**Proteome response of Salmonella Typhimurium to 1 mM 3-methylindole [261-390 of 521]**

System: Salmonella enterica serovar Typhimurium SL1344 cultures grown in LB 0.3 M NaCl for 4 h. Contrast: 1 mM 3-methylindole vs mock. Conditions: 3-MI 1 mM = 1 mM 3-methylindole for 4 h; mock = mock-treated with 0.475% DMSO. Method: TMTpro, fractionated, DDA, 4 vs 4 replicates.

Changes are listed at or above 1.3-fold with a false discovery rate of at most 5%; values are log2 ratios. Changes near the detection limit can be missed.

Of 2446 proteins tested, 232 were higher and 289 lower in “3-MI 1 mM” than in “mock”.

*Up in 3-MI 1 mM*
gene or accession,protein id,protein name,log2 ratio,replicates agreeing,q
acrR,FQ312003.1_prot_CBW16571.1_471,potential acrAB operon repressor,+0.5,4/4,0.003
ygaM,FQ312003.1_prot_CBW18884.1_2792,conserved hypothetical protein,+0.5,4/4,0.01
FQ312003.1_prot_CBW17583.1_1487,FQ312003.1_prot_CBW17583.1_1487,glycogen debranching protein,+0.5,4/4,0.004
groES,FQ312003.1_prot_CBW20352.1_4265,GroES protein,+0.5,4/4,0.02
clpB,FQ312003.1_prot_CBW18722.1_2630,ClpB protein (heat shock pr,+0.5,4/4,0.002
poxB,FQ312003.1_prot_CBW16970.1_871,pyruvate dehydrogenase,+0.5,4/4,0.002
gapA,FQ312003.1_prot_CBW17321.1_1222,glyceraldehyde 3-phosphate dehydrogenase A,+0.5,4/4,0.0007
hpaE,FQ312003.1_prot_CBW17137.1_1038,5-carboxymethyl-2-hydroxymuconate semialdehyde dehydrogenase (ec 1.2.1.-) (chms dehy,+0.5,4/4,0.002
exbD,FQ312003.1_prot_CBW19231.1_3139,biopolymer transport ExbD protein,+0.5,3/3,0.01
hyaA2,FQ312003.1_prot_CBW17563.1_1467,uptake hydrogenase small subunit,+0.5,4/4,0.007
FQ312003.1_prot_CBW17853.1_1758,FQ312003.1_prot_CBW17853.1_1758,"PTS system, mannose-specific IIAB component",+0.5,4/4,0.001
sucD,FQ312003.1_prot_CBW16819.1_720,succinyl-CoA synthetase alpha chain,+0.5,4/4,0.0009
treR,FQ312003.1_prot_CBW20474.1_4388,trehalose operon repressor,+0.5,4/4,0.006
nlpC,FQ312003.1_prot_CBW17374.1_1275,hypothetical lipoprotein,+0.5,4/4,0.04
adhC,FQ312003.1_prot_CBW17652.1_1556,alcohol dehydrogenase class III (ec 1.1.1.1) (glutathione-dependent formaldehyde deh,+0.5,4/4,0.001
aceE,FQ312003.1_prot_CBW16255.1_155,pyruvate dehydrogenase E1 component,+0.5,4/4,0.001
trpC,FQ312003.1_prot_CBW17751.1_1656,Indole-3-glycerol phosphate synthase,+0.5,4/4,0.002
apaG,FQ312003.1_prot_CBW16192.1_91,CorD protein,+0.5,4/4,0.005
ygdI,FQ312003.1_prot_CBW19062.1_2970,possible lipoprotein,+0.5,4/4,0.006
narL,FQ312003.1_prot_CBW17790.1_1695,nitrate/nitrite response regulator protein NarL,+0.5,4/4,0.003
purA,FQ312003.1_prot_CBW20385.1_4299,adenylosuccinate synthetase,+0.5,4/4,0.001
mtlD,FQ312003.1_prot_CBW19744.1_3654,mannitol-1-phosphate dehydrogenase,+0.5,4/4,0.0008
eco,FQ312003.1_prot_CBW18334.1_2240,Ecotin precursor.,+0.5,4/4,0.005
folA,FQ312003.1_prot_CBW16190.1_89,dihydrofolate reductase type I,+0.5,4/4,0.03
ypfG,FQ312003.1_prot_CBW18541.1_2448,hypothetical exported protein,+0.5,3/3,0.02
yeaY,FQ312003.1_prot_CBW17843.1_1748,inner or outer membrane protein,+0.5,4/4,0.02
pfkB,FQ312003.1_prot_CBW17357.1_1258,6-phosphofructokinase isozyme,+0.5,4/4,0.001
exbB,FQ312003.1_prot_CBW19232.1_3140,biopolymer transport ExbB protein,+0.5,4/4,0.02
gltL,FQ312003.1_prot_CBW16750.1_650,glutamate/aspartate transport ATP-binding protein GltL,+0.5,4/4,0.007
sucC,FQ312003.1_prot_CBW16818.1_719,succinyl-CoA synthetase beta chain,+0.5,4/4,0.003
nuoB,FQ312003.1_prot_CBW18398.1_2304,NADH dehydrogenase I chain B,+0.5,4/4,0.002
ptsH,FQ312003.1_prot_CBW18496.1_2403,phosphocarrier protein HPr,+0.5,4/4,0.01
marC,FQ312003.1_prot_CBW17546.1_1450,hypothetical membrane protein,+0.5,4/4,0.006
ybaY,FQ312003.1_prot_CBW16560.1_460,conserved hypothetical lipoprotein,+0.5,2/2,0.04
yghU,FQ312003.1_prot_CBW19213.1_3121,possible transferase,+0.4,4/4,0.002
yojI,FQ312003.1_prot_CBW18335.1_2241,hypothetical ABC transporter ATP-binding protein,+0.4,4/4,0.03
hmpA,FQ312003.1_prot_CBW18619.1_2527,flavohemoprotein (haemoglobin-like protein),+0.4,4/4,0.03
FQ312003.1_prot_CBW17291.1_1192,FQ312003.1_prot_CBW17291.1_1192,hypothetical membrane protein,+0.4,4/4,0.03
ydiU,FQ312003.1_prot_CBW17376.1_1277,conserved hypothetical protein,+0.4,4/4,0.005
nuoI,FQ312003.1_prot_CBW18392.1_2298,NADH dehydrogenase I chain I,+0.4,4/4,0.001
sodCb,FQ312003.1_prot_CBW17468.1_1370,copper-zinc superoxide dismutase,+0.4,4/4,0.03
ygiN,FQ312003.1_prot_CBW19253.1_3161,conserved hypothetical protein,+0.4,4/4,0.004
pykF,FQ312003.1_prot_CBW17408.1_1309,pyruvate kinase,+0.4,4/4,0.0009
FQ312003.1_prot_CBW17556.1_1460,FQ312003.1_prot_CBW17556.1_1460,hypothetical ATP/GTP-binding protein,+0.4,3/3,0.03
hisB,FQ312003.1_prot_CBW18147.1_2053,bifunctional histidine biosynthesis protein (imidazoleglycerol-ph,+0.4,4/4,0.006
treF,FQ312003.1_prot_CBW19662.1_3572,cytoplasmic trehalase,+0.4,4/4,0.006
modE,FQ312003.1_prot_CBW16854.1_755,hypothetical molybdenum transport protein ModE,+0.4,4/4,0.002
hisC,FQ312003.1_prot_CBW18146.1_2052,histidinol-phosphate aminotransferase (imidazole),+0.4,4/4,0.002
groEL,FQ312003.1_prot_CBW20353.1_4266,GroEL protein,+0.4,4/4,0.002
nuoF,FQ312003.1_prot_CBW18395.1_2301,NADH dehydrogenase I chain F,+0.4,4/4,0.002
FQ312003.1_prot_CBW17585.1_1489,FQ312003.1_prot_CBW17585.1_1489,hypothetical hydrolase,+0.4,4/4,0.01
icdA,FQ312003.1_prot_CBW17272.1_1173,isocitrate dehydrogenase,+0.4,4/4,0.002
wrbA,FQ312003.1_prot_CBW17154.1_1055,trp repressor binding protein,+0.4,4/4,0.004
tolC,FQ312003.1_prot_CBW19259.1_3167,outer membrane protein TolC precursor,+0.4,4/4,0.004
dps,FQ312003.1_prot_CBW16904.1_805,DNA protection during starvation protein,+0.4,4/4,0.003
yjdC,FQ312003.1_prot_CBW20345.1_4258,hypothetical transcriptional regulator,+0.4,4/4,0.005
envZ,FQ312003.1_prot_CBW19563.1_3473,two-component sensor kinase EnvZ,+0.4,4/4,0.004
ygaE,FQ312003.1_prot_CBW18876.1_2784,hypothetical transcriptional regulator,+0.4,3/3,0.02
map,FQ312003.1_prot_CBW16318.1_218,methionine aminopeptidase,+0.4,4/4,0.002
FQ312003.1_prot_CBW17096.1_997,FQ312003.1_prot_CBW17096.1_997,conserved hypothetical protein,+0.4,4/4,0.02
FQ312003.1_prot_CBW18248.1_2154,FQ312003.1_prot_CBW18248.1_2154,hypothetical n-hydroxybenzoate hydroxylase,+0.4,4/4,0.01
fumC,FQ312003.1_prot_CBW17495.1_1398,Fumarate hydratase class II,+0.4,4/4,0.002
argDb,FQ312003.1_prot_CBW19530.1_3440,acetylornithine aminotransferase,+0.4,4/4,0.006
yecO,FQ312003.1_prot_CBW17934.1_1839,conserved hypothetical protein,+0.4,4/4,0.01
mraZ,FQ312003.1_prot_CBW16222.1_122,conserved hypothetical protein.,+0.4,4/4,0.005

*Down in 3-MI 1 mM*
id,accession,protein,log2 ratio,replicates agreeing,q
FQ312003.1_prot_CBW20482.1_4396,FQ312003.1_prot_CBW20482.1_4396,hypothetical membrane protein,-0.8,4/4,0.02
dcuB,FQ312003.1_prot_CBW20324.1_4237,anaerobic C4-dicarboxylate transporter,-0.8,4/4,0.0004
fliI,FQ312003.1_prot_CBW17996.1_1901,flagellum-specific ATP synthase,-0.8,4/4,0.003
ccmE2,FQ312003.1_prot_CBW18322.1_2228,protoheme transport protein,-0.8,4/4,0.004
ybfN,FQ312003.1_prot_CBW16769.1_669,hypothetical lipoprotein,-0.8,3/3,0.01
nanT,FQ312003.1_prot_CBW19406.1_3316,hypothetical sialic acid transporter,-0.8,3/3,0.01
cbiF,FQ312003.1_prot_CBW18101.1_2006,precorrin-4 C11-methyltransferase,-0.8,4/4,0.0002
hybD,FQ312003.1_prot_CBW19219.1_3127,hydrogenase-2 component protein,-0.8,4/4,0.003
ychM,FQ312003.1_prot_CBW17804.1_1709,hypothetical sulphate transporter,-0.8,4/4,0.006
rnk,FQ312003.1_prot_CBW16704.1_604,regulator of nucleoside diphosphate kinase,-0.8,4/4,0.001
rfaL,FQ312003.1_prot_CBW19773.1_3683,O-antigen ligase,-0.8,4/4,0.01
exuT,FQ312003.1_prot_CBW19207.1_3115,hexuronate transporter,-0.8,4/4,0.002
fliF,FQ312003.1_prot_CBW17993.1_1898,flagellar basal-body M-ring protein,-0.8,4/4,0.001
FQ312003.1_prot_CBW18058.1_1963,FQ312003.1_prot_CBW18058.1_1963,predicted bacteriophage protein,-0.8,2/2,0.03
ylaC,FQ312003.1_prot_CBW16565.1_465,hypothetical membrane protein,-0.8,2/2,0.01
cysM,FQ312003.1_prot_CBW18505.1_2412,cysteine synthase B,-0.8,2/2,0.02
allA,FQ312003.1_prot_CBW16608.1_508,ureidoglycolate hydrolase,-0.8,4/4,0.01
carA,FQ312003.1_prot_CBW16168.1_67,carbamoyl-phosphate synthase small chain,-0.8,4/4,0.0003
pspE,FQ312003.1_prot_CBW17711.1_1615,bacteriophage shock protein E precursor,-0.8,4/4,0.001
dmsB,FQ312003.1_prot_CBW16999.1_900,anaerobic dimethyl sulfoxide reductase chain B,-0.7,4/4,0.002
FQ312003.1_prot_CBW20328.1_4241,FQ312003.1_prot_CBW20328.1_4241,hypothetical anaerobic dimethyl sulfoxide reductase chain,-0.7,4/4,0.0006
cheZ,FQ312003.1_prot_CBW17944.1_1849,chemotaxis protein CheZ,-0.7,4/4,0.001
pyrB,FQ312003.1_prot_CBW20479.1_4393,aspartate carbamoyltransferase catalytic subunit,-0.7,4/4,0.002
glpT,FQ312003.1_prot_CBW18354.1_2260,glycerol-3-phosphate transporter,-0.7,4/4,0.002
fliG,FQ312003.1_prot_CBW17994.1_1899,flagellar motor switch protein FliG,-0.7,4/4,0.002
assT,FQ312003.1_prot_CBW19264.1_3172,probable arylsulfate sulfotransferase,-0.7,3/3,0.02
FQ312003.1_prot_CBW19229.1_3137,FQ312003.1_prot_CBW19229.1_3137,hypothetical protein,-0.7,4/4,0.006
zntA,FQ312003.1_prot_CBW19635.1_3545,heavy metal-transporting ATPase,-0.7,4/4,0.0009
yfbG,FQ312003.1_prot_CBW18370.1_2276,hypothetical lipopolysaccharide modification protein,-0.7,4/4,0.0009
FQ312003.1_prot_CBW20215.1_4128,FQ312003.1_prot_CBW20215.1_4128,conserved hypothetical protein,-0.7,4/4,0.04
yfeC,FQ312003.1_prot_CBW18481.1_2388,conserved hypothetical protein,-0.7,4/4,0.02
FQ312003.1_prot_CBW20481.1_4395,FQ312003.1_prot_CBW20481.1_4395,hypothetical transcriptional regulator,-0.7,4/4,0.008
yehY,FQ312003.1_prot_CBW18238.1_2144,hypothetical permease transmembrane component,-0.7,4/4,0.01
pgtE,FQ312003.1_prot_CBW18465.1_2371,outer membrane protease E,-0.7,4/4,0.002
srfA,FQ312003.1_prot_CBW17618.1_1522,virulence protein,-0.7,4/4,0.003
FQ312003.1_prot_CBW17967.1_1872,FQ312003.1_prot_CBW17967.1_1872,hypothetical exported protein,-0.7,4/4,0.003
btuB,FQ312003.1_prot_CBW20167.1_4080,vitamin B12 receptor protein,-0.7,4/4,0.0009
cbiC,FQ312003.1_prot_CBW18105.1_2010,precorrin-8X methylmutase,-0.7,4/4,0.002
trg,FQ312003.1_prot_CBW17651.1_1555,methyl-accepting chemotaxis protein III (mcp-iii) (ribose and galactose chemoreceptor protein),-0.7,4/4,0.005
yfcC,FQ312003.1_prot_CBW18410.1_2316,hypothetical membrane protein,-0.7,4/4,0.01
htrB,FQ312003.1_prot_CBW17188.1_1089,lipid A biosynthesis lauroyl acyltransferase (EC 2.3.1.-) (heat shock protein),-0.7,4/4,0.009
fliL,FQ312003.1_prot_CBW17999.1_1904,flagella biosynthesis protein,-0.7,4/4,0.0009
arnT,FQ312003.1_prot_CBW18372.1_2278,melittin resistance protein PqaB,-0.7,4/4,0.005
FQ312003.1_prot_CBW16143.1_42,FQ312003.1_prot_CBW16143.1_42,hypothetical glycosyl hydrolase,-0.7,4/4,0.005
ygjU,FQ312003.1_prot_CBW19296.1_3205,probable membrane transport protein,-0.7,4/4,0.001
ybhL,FQ312003.1_prot_CBW16881.1_782,hypothetical membrane protein,-0.6,4/4,0.006
cheB,FQ312003.1_prot_CBW17946.1_1851,Chemotaxis response regulator protein-glutamate methylesterase,-0.6,4/4,0.003
sdaB,FQ312003.1_prot_CBW19050.1_2958,L-serine dehydratase 2 (L-serine deaminase 2),-0.6,4/4,0.005
ycbB,FQ312003.1_prot_CBW17028.1_929,hypothetical exported protein,-0.6,4/4,0.0005
idnO,FQ312003.1_prot_CBW20501.1_4415,gluconate 5-dehydrogenase (ec 1.1.1.69) (5-keto-d-gluconate 5-reductase),-0.6,3/3,0.008
FQ312003.1_prot_CBW17293.1_1194,FQ312003.1_prot_CBW17293.1_1194,conserved hypothetical protein,-0.6,4/4,0.02
glpC,FQ312003.1_prot_CBW18357.1_2263,anaerobic glycerol-3-phosphate dehydrogenase subunit C,-0.6,4/4,0.0009
srfB,FQ312003.1_prot_CBW17619.1_1523,virulence protein,-0.6,4/4,0.0009
yhbU,FQ312003.1_prot_CBW19343.1_3252,hypothetical protease,-0.6,2/2,0.04
cheM,FQ312003.1_prot_CBW17948.1_1853,methyl-accepting chemotaxis protein II,-0.6,4/4,0.0008
bcsA,FQ312003.1_prot_CBW19678.1_3588,hypothetical polysaccharide biosynthesis protein catalytic subunit,-0.6,4/4,0.009
traT,HE654724.1_prot_CCF76714.1_6,"conjugative transfer, surface exclusion protein",-0.6,4/4,0.003
cpdB,FQ312003.1_prot_CBW20422.1_4336,"2',3'-cyclic-nucleotide 2'-phosphodiesterase",-0.6,4/4,0.003
kefC,FQ312003.1_prot_CBW16189.1_88,glutathione-regulated potassium-efflux system protein KefC,-0.6,4/4,0.005
aspA,FQ312003.1_prot_CBW20349.1_4262,aspartate ammonia-lyase,-0.6,4/4,0.001
ompS,FQ312003.1_prot_CBW18018.1_1923,outer membrane protein S1,-0.6,4/4,0.003
FQ312003.1_prot_CBW19849.1_3760,FQ312003.1_prot_CBW19849.1_3760,probable permease,-0.6,4/4,0.003
ushA,FQ312003.1_prot_CBW16587.1_487,UDP-sugar hydrolase,-0.6,4/4,0.001
FQ312003.1_prot_CBW19832.1_3743,FQ312003.1_prot_CBW19832.1_3743,hypothetical glycosyl hydrolase,-0.6,3/3,0.02
yhiH,FQ312003.1_prot_CBW19645.1_3555,hypothetical ABC transporter ATP-binding protein,-0.6,4/4,0.01